Title: Homo sapiens TIPARP Protein mono-ADP-ribosyltransferase TIPARP

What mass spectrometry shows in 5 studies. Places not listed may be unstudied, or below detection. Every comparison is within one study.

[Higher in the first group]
- human A673 Ewing sarcoma cells with doxycycline-inducible EWSR1-FLI1 shRNA | doxycycline-induced EWSR1-FLI1 knockdown vs untreated | 2.6× (n=3)
- human CHLA-10 Ewing sarcoma cells with doxycycline-inducible EWSR1-FLI1 shRNA | doxycycline-induced EWSR1-FLI1 knockdown vs untreated | 2.5× (n=3)
- human EW-1 Ewing sarcoma cells with doxycycline-inducible EWSR1-FLI1 shRNA | doxycycline-induced EWSR1-FLI1 knockdown vs untreated | 2.4× (n=3)
- human EW-22 Ewing sarcoma cells with doxycycline-inducible EWSR1-FLI1 shRNA | doxycycline-induced EWSR1-FLI1 knockdown vs untreated | 1.7× (n=3)
- human EW-24 Ewing sarcoma cells with doxycycline-inducible EWSR1-FLI1 shRNA | doxycycline-induced EWSR1-FLI1 knockdown vs untreated | 1.7× (n=3)
- human EW-3 Ewing sarcoma cells with doxycycline-inducible EWSR1-ERG shRNA | doxycycline-induced EWSR1-ERG knockdown vs untreated | 3.1× (n=3)
- human EW-7 Ewing sarcoma cells with doxycycline-inducible EWSR1-FLI1 shRNA | doxycycline-induced EWSR1-FLI1 knockdown vs untreated | 2.4× (n=3)
- human HT-1080 fibrosarcoma cells | elesclomol with CuCl2 vs vehicle (DMSO) | 2× (n=3)
- human IMR90 lung fibroblasts | 8 uM Bortezomib (4 h) vs untreated, proliferative cells | quantified only in Prolif. + Bortezomib (n=4)
- human IMR90 lung fibroblasts | 8 uM Bortezomib (4 h) vs untreated, senescent cells | quantified only in Senescent + Bortezomib (n=4)
- human MHH-ES-1 Ewing sarcoma cells with doxycycline-inducible EWSR1-FLI1 shRNA | doxycycline-induced EWSR1-FLI1 knockdown vs untreated | 7.6× (n=3)
- human POE Ewing sarcoma cells with doxycycline-inducible EWSR1-FLI1 shRNA | doxycycline-induced EWSR1-FLI1 knockdown vs untreated | 2× (n=3)
- human RD-ES Ewing sarcoma cells with doxycycline-inducible EWSR1-FLI1 shRNA | doxycycline-induced EWSR1-FLI1 knockdown vs untreated | 2× (n=3)
- human RH-1 Ewing sarcoma cells with doxycycline-inducible EWSR1-FLI1 shRNA | doxycycline-induced EWSR1-FLI1 knockdown vs untreated | 1.7× (n=3)
- human SK-ES-1 Ewing sarcoma cells with doxycycline-inducible EWSR1-FLI1 shRNA | doxycycline-induced EWSR1-FLI1 knockdown vs untreated | 3.5× (n=3)
- human TC-32 Ewing sarcoma cells with doxycycline-inducible EWSR1-FLI1 shRNA | doxycycline-induced EWSR1-FLI1 knockdown vs untreated | 1.7× (n=3)

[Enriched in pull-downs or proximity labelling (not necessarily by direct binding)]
- streptavidin pull-downs of biotinylated proteins from human HAP1 cells | TurboID-PARP7 pull-down vs parental cells without TurboID | 17× (n=3)

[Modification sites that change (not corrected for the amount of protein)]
- K32 acetylation (Q7Z3E1): human HAP1 cells | MS-275 (3 µM, 6 h) vs untreated | 1.5× higher (n=3)
- K32 acetylation (Q7Z3E1): human HAP1 cells | MS-275 (3 µM, 24 h) vs untreated | 1.9× higher (n=3)